histone acetyltransferase (CELE_F40F12.7), Caenorhabditis elegans

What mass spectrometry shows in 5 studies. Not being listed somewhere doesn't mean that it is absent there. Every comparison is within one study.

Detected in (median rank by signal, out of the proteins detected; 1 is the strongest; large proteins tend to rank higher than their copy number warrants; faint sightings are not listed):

whole body | rank 2700 of 5100 (3 studies, 2000 to 3000)
whole organism | rank 2800 of 4500 (1 study)

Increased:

UV-B (60 mJ/cm2, 6 h) vs mock treatment, in whole L1 larvae of Caenorhabditis elegans (wild type N2): 1.9× (n=5)
UV-B (60 mJ/cm2, 6 h) vs mock treatment, in whole L1 larvae of Caenorhabditis elegans lin-52(n771) mutants: 1.9× (n=5)